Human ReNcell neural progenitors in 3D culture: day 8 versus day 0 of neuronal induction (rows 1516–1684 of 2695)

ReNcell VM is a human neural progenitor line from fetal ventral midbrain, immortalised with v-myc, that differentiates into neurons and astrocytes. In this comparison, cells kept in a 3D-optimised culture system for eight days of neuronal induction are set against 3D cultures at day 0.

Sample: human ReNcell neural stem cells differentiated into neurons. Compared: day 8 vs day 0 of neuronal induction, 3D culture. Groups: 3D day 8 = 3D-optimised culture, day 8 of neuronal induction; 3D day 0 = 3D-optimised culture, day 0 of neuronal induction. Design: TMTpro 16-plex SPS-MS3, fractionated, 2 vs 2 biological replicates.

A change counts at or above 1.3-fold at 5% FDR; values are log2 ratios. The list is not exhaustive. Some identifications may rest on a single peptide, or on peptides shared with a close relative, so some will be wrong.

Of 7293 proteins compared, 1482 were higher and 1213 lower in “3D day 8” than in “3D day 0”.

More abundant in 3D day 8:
symbol	accession	description	log2_fold_change	consistent_replicates
SUCLG1	P53597	Succinate--CoA ligase [ADP/GDP-forming] subunit alpha, mitochondrial	+0.7	2/2
GNB1	P62873	Guanine nucleotide-binding protein G(I)/G(S)/G(T) subunit beta-1	+0.7	2/2
BBS2	Q9BXC9	BBSome complex member BBS2	+0.7	2/2
PDLIM3	Q53GG5	PDZ and LIM domain protein 3	+0.7	2/2
ALG11	Q2TAA5	GDP-Man:Man(3)GlcNAc(2)-PP-Dol alpha-1,2-mannosyltransferase	+0.7	2/2
TAP1	Q03518	Antigen peptide transporter 1	+0.7	2/2
ECI2	O75521	Enoyl-CoA delta isomerase 2	+0.7	2/2
STXBP3	O00186	Syntaxin-binding protein 3	+0.7	2/2
APC	P25054	Adenomatous polyposis coli protein	+0.7	2/2
PPOX	P50336	Protoporphyrinogen oxidase	+0.7	2/2
USP35	Q9P2H5	Ubiquitin carboxyl-terminal hydrolase 35	+0.7	2/2
ETFA	P13804	Electron transfer flavoprotein subunit alpha, mitochondrial	+0.7	2/2
MESD	Q14696	LRP chaperone MESD	+0.7	2/2
PALS1	Q8N3R9	Protein PALS1	+0.7	2/2
L2HGDH	Q9H9P8	L-2-hydroxyglutarate dehydrogenase, mitochondrial	+0.7	2/2
SEL1L	Q9UBV2	Protein sel-1 homolog 1	+0.7	2/2
AP5Z1	O43299	AP-5 complex subunit zeta-1	+0.7	2/2
GPC4	O75487	Glypican-4	+0.7	2/2
CTSB	P07858	Cathepsin B	+0.7	2/2
HEATR5A	Q86XA9	HEAT repeat-containing protein 5A	+0.7	2/2
PRKAG2	Q9UGJ0	5'-AMP-activated protein kinase subunit gamma-2	+0.7	2/2
HP1BP3	Q5SSJ5	Heterochromatin protein 1-binding protein 3	+0.7	2/2
CELSR1	Q9NYQ6	Cadherin EGF LAG seven-pass G-type receptor 1	+0.7	2/2
PRXL2B	Q8TBF2	Prostamide/prostaglandin F synthase	+0.7	2/2
GCAT	O75600	2-amino-3-ketobutyrate coenzyme A ligase, mitochondrial	+0.7	2/2
NRP2	O60462	Neuropilin-2	+0.7	2/2
BDH2	Q9BUT1	Dehydrogenase/reductase SDR family member 6	+0.7	2/2
ILVBL	A1L0T0	2-hydroxyacyl-CoA lyase 2	+0.7	2/2
RAP1A	P62834	Ras-related protein Rap-1A	+0.7	2/2
DNAJC10	Q8IXB1	DnaJ homolog subfamily C member 10	+0.7	2/2
SNX30	Q5VWJ9	Sorting nexin-30	+0.7	2/2
TMEM68	Q96MH6	DGAT1/2-independent enzyme synthesizing storage lipids	+0.7	2/2
AK1	P00568	Adenylate kinase isoenzyme 1	+0.7	2/2
NCALD	P61601	Neurocalcin-delta	+0.7	2/2
TDRD7	Q8NHU6	Tudor domain-containing protein 7	+0.7	2/2
APOOL	Q6UXV4	MICOS complex subunit MIC27	+0.7	2/2
SPATA20	Q8TB22	Spermatogenesis-associated protein 20	+0.7	2/2
AGPAT1	Q99943	1-acyl-sn-glycerol-3-phosphate acyltransferase alpha	+0.7	2/2
SLC25A4	P12235	ADP/ATP translocase 1	+0.7	2/2
NEK1	Q96PY6	Serine/threonine-protein kinase Nek1	+0.7	2/2
CPVL	Q9H3G5	Probable serine carboxypeptidase CPVL	+0.7	2/2
SMURF2	Q9HAU4	E3 ubiquitin-protein ligase SMURF2	+0.7	2/2
FAM120C	Q9NX05	Constitutive coactivator of PPAR-gamma-like protein 2	+0.7	2/2
TLN2	Q9Y4G6	Talin-2	+0.7	2/2
ATP5MG	O75964	ATP synthase F(0) complex subunit g, mitochondrial	+0.7	2/2
HMGCL	P35914	Hydroxymethylglutaryl-CoA lyase, mitochondrial	+0.7	2/2
CACNA2D1	P54289	Voltage-dependent calcium channel subunit alpha-2/delta-1	+0.7	2/2
CD99L2	Q8TCZ2	CD99 antigen-like protein 2	+0.7	2/2
GNB2	P62879	Guanine nucleotide-binding protein G(I)/G(S)/G(T) subunit beta-2	+0.7	2/2
ABCB7	O75027	Iron-sulfur clusters transporter ABCB7, mitochondrial	+0.7	2/2
RNASEL	Q05823	2-5A-dependent ribonuclease	+0.7	2/2
MINDY2	Q8NBR6	Ubiquitin carboxyl-terminal hydrolase MINDY-2	+0.7	2/2
SLC6A11	P48066	Sodium- and chloride-dependent GABA transporter 3	+0.7	2/2
LRRC57	Q8N9N7	Leucine-rich repeat-containing protein 57	+0.7	2/2
EXOC2	Q96KP1	Exocyst complex component 2	+0.7	2/2
TGFBRAP1	Q8WUH2	Transforming growth factor-beta receptor-associated protein 1	+0.7	2/2
ERLEC1	Q96DZ1	Endoplasmic reticulum lectin 1	+0.7	2/2
IL10RB	Q08334	Interleukin-10 receptor subunit beta	+0.7	2/2
DGUOK	Q16854	Deoxyguanosine kinase, mitochondrial	+0.7	2/2
STARD3NL	O95772	STARD3 N-terminal-like protein	+0.7	2/2
CDKN1B	P46527	Cyclin-dependent kinase inhibitor 1B	+0.7	2/2
ANK2	Q01484	Ankyrin-2	+0.7	2/2
KIF5A	Q12840	Kinesin heavy chain isoform 5A	+0.7	2/2
SNX29	Q8TEQ0	Sorting nexin-29	+0.7	2/2
DMXL1	Q9Y485	DmX-like protein 1	+0.7	2/2
PHKB	Q93100	Phosphorylase b kinase regulatory subunit beta	+0.7	2/2
LRRC4B	Q9NT99	Leucine-rich repeat-containing protein 4B	+0.7	2/2
CGRRF1	Q99675	Cell growth regulator with RING finger domain protein 1	+0.7	2/2
DNAJB4	Q9UDY4	DnaJ homolog subfamily B member 4	+0.7	2/2
RAB12	Q6IQ22	Ras-related protein Rab-12	+0.7	2/2
RAB4B	P61018	Ras-related protein Rab-4B	+0.7	2/2
LSAMP	Q13449	Limbic system-associated membrane protein	+0.7	2/2
CNP	P09543	2',3'-cyclic-nucleotide 3'-phosphodiesterase	+0.7	2/2
SNX18	Q96RF0	Sorting nexin-18	+0.7	2/2
OPTN	Q96CV9	Optineurin	+0.7	2/2
TMEM63B	Q5T3F8	Mechanosensitive cation channel TMEM63B	+0.7	2/2
KCTD6	Q8NC69	BTB/POZ domain-containing protein KCTD6	+0.7	2/2
NTN1	O95631	Netrin-1	+0.7	2/2
COASY	Q13057	Bifunctional coenzyme A synthase	+0.7	2/2
LIMCH1	Q9UPQ0	LIM and calponin homology domains-containing protein 1	+0.7	2/2
NAPB	Q9H115	Beta-soluble NSF attachment protein	+0.7	2/2
CXADR	P78310	Coxsackievirus and adenovirus receptor	+0.7	2/2
FRMD5	Q7Z6J6	FERM domain-containing protein 5	+0.7	2/2
ANKRD45	Q5TZF3	Ankyrin repeat domain-containing protein 45	+0.7	2/2

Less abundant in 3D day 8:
gene	accession	protein	log2_fold_change	consistent_replicates
MRNIP	Q6NTE8	MRN complex-interacting protein	-0.6	2/2
SASH1	O94885	SAM and SH3 domain-containing protein 1	-0.6	2/2
AP1S1	P61966	AP-1 complex subunit sigma-1A	-0.6	2/2
ZDHHC13	Q8IUH4	Palmitoyltransferase ZDHHC13	-0.6	2/2
GSTM4	Q03013	Glutathione S-transferase Mu 4	-0.6	2/2
DIDO1	Q9BTC0	Death-inducer obliterator 1	-0.6	2/2
RABEPK	Q7Z6M1	Rab9 effector protein with kelch motifs	-0.6	2/2
ACO1	P21399	Cytoplasmic aconitate hydratase	-0.6	2/2
MRPS31	Q92665	Small ribosomal subunit protein mS31	-0.6	2/2
TWSG1	Q9GZX9	Twisted gastrulation protein homolog 1	-0.6	2/2
COTL1	Q14019	Coactosin-like protein	-0.6	2/2
KRR1	Q13601	KRR1 small subunit processome component homolog	-0.6	2/2
RPS12	P25398	Small ribosomal subunit protein eS12	-0.6	2/2
NR2F6	P10588	Nuclear receptor subfamily 2 group F member 6	-0.6	2/2
MIS12	Q9H081	Protein MIS12 homolog	-0.6	2/2
POLR3D	P05423	DNA-directed RNA polymerase III subunit RPC4	-0.6	2/2
ZNF330	Q9Y3S2	Zinc finger protein 330	-0.6	2/2
EIF4E2	O60573	Eukaryotic translation initiation factor 4E type 2	-0.6	2/2
UBE2W	Q96B02	Ubiquitin-conjugating enzyme E2 W	-0.6	2/2
PPME1	Q9Y570	Protein phosphatase methylesterase 1	-0.6	2/2
RFFL	Q8WZ73	E3 ubiquitin-protein ligase rififylin	-0.6	2/2
MYBBP1A	Q9BQG0	Myb-binding protein 1A	-0.6	2/2
UTP11	Q9Y3A2	Probable U3 small nucleolar RNA-associated protein 11	-0.6	2/2
PLCB3	Q01970	1-phosphatidylinositol 4,5-bisphosphate phosphodiesterase beta-3	-0.6	2/2
TBRG4	Q969Z0	FAST kinase domain-containing protein 4	-0.6	2/2
CWC25	Q9NXE8	Pre-mRNA-splicing factor CWC25 homolog	-0.6	2/2
CPNE7	Q9UBL6	Copine-7	-0.6	2/2
PSME4	Q14997	Proteasome activator complex subunit 4	-0.6	2/2
PDRG1	Q9NUG6	p53 and DNA damage-regulated protein 1	-0.6	2/2
SALL1	Q9NSC2	Sal-like protein 1	-0.6	2/2
SFT2D3	Q587I9	Vesicle transport protein SFT2C	-0.6	2/2
ZDHHC5	Q9C0B5	Palmitoyltransferase ZDHHC5	-0.6	2/2
DYNLT2B	Q8WW35	Dynein light chain Tctex-type protein 2B	-0.6	2/2
TBCA	O75347	Tubulin-specific chaperone A	-0.6	2/2
NEDD8	Q15843	Ubiquitin-like protein NEDD8	-0.6	2/2
PCF11	O94913	Pre-mRNA cleavage complex 2 protein Pcf11	-0.6	2/2
TTI1	O43156	TELO2-interacting protein 1 homolog	-0.6	2/2
CHORDC1	Q9UHD1	Cysteine and histidine-rich domain-containing protein 1	-0.6	2/2
NCAPG2	Q86XI2	Condensin-2 complex subunit G2	-0.6	2/2
KGD4	P82909	Alpha-ketoglutarate dehydrogenase component 4	-0.6	2/2
HK2	P52789	Hexokinase-2	-0.6	2/2
WDR46	O15213	WD repeat-containing protein 46	-0.6	2/2
PHF3	Q92576	PHD finger protein 3	-0.6	2/2
MALT1	Q9UDY8	Mucosa-associated lymphoid tissue lymphoma translocation protein 1	-0.6	2/2
RPLP2	P05387	Large ribosomal subunit protein P2	-0.6	2/2
NFYC	Q13952	Nuclear transcription factor Y subunit gamma	-0.6	2/2
RPIA	P49247	Ribose-5-phosphate isomerase	-0.6	2/2
EEF2KMT	Q96G04	Protein-lysine N-methyltransferase EEF2KMT	-0.6	2/2
GALNT1	Q10472	Polypeptide N-acetylgalactosaminyltransferase 1	-0.6	2/2
COPE	O14579	Coatomer subunit epsilon	-0.6	2/2
EEF1D	P29692	Elongation factor 1-delta	-0.6	2/2
ERCC5	P28715	DNA excision repair protein ERCC-5	-0.6	2/2
SAE1	Q9UBE0	SUMO-activating enzyme subunit 1	-0.6	2/2
RFC4	P35249	Replication factor C subunit 4	-0.6	2/2
MRPS6	P82932	Small ribosomal subunit protein bS6m	-0.6	2/2
POLR1A	O95602	DNA-directed RNA polymerase I subunit RPA1	-0.6	2/2
MIX23	Q4VC31	Protein MIX23	-0.6	2/2
IRGQ	Q8WZA9	Immunity-related GTPase family Q protein	-0.6	2/2
MRPL33	O75394	Large ribosomal subunit protein bL33m	-0.6	2/2
ARPC1B	O15143	Actin-related protein 2/3 complex subunit 1B	-0.6	2/2
RSF1	Q96T23	Remodeling and spacing factor 1	-0.6	2/2
GNL3L	Q9NVN8	Guanine nucleotide-binding protein-like 3-like protein	-0.6	2/2
TALDO1	P37837	Transaldolase	-0.6	2/2
THOP1	P52888	Thimet oligopeptidase	-0.6	2/2
CPNE8	Q86YQ8	Copine-8	-0.6	2/2
RPL31	P62899	Large ribosomal subunit protein eL31	-0.6	2/2
LDLR	P01130	Low-density lipoprotein receptor	-0.6	2/2
SART1	O43290	U4/U6.U5 tri-snRNP-associated protein 1	-0.6	2/2
PPHLN1	Q8NEY8	Periphilin-1	-0.6	2/2
OSTM1	Q86WC4	Osteopetrosis-associated transmembrane protein 1	-0.6	2/2
SEPHS1	P49903	Selenide, water dikinase 1	-0.6	2/2
ENOSF1	Q7L5Y1	Mitochondrial enolase superfamily member 1	-0.6	2/2
RMDN1	Q96DB5	Regulator of microtubule dynamics protein 1	-0.6	2/2
RFC1	P35251	Replication factor C subunit 1	-0.6	2/2
PITPNB	P48739	Phosphatidylinositol transfer protein beta isoform	-0.6	2/2
POLR2H	P52434	DNA-directed RNA polymerases I, II, and III subunit RPABC3	-0.6	2/2
ATR	Q13535	Serine/threonine-protein kinase ATR	-0.6	2/2
PPM1F	P49593	Protein phosphatase 1F	-0.6	2/2
ETF1	P62495	Eukaryotic peptide chain release factor subunit 1	-0.6	2/2
MRPL32	Q9BYC8	Large ribosomal subunit protein bL32m	-0.6	2/2
SMS	P52788	Spermine synthase	-0.6	2/2
TXNDC9	O14530	Thioredoxin domain-containing protein 9	-0.6	2/2
POLR2E	P19388	DNA-directed RNA polymerases I, II, and III subunit RPABC1	-0.6	2/2
PLD3	Q8IV08	5'-3' exonuclease PLD3	-0.6	2/2
NGDN	Q8NEJ9	Neuroguidin	-0.6	2/2